AAEL013828 (Methylthioribose-1-phosphate isomerase) in Aedes aegypti

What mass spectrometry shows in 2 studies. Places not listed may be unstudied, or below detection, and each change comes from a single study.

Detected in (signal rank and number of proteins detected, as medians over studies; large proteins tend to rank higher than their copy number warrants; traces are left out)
- Aag-2 cells (Aedes aegypti with Chikungunya virus)	no. 350 of 1300 (1 study)
- Aag-2 cells	no. 380 of 1400 (1 study)
- midgut	no. 1200 of 2900 (1 study)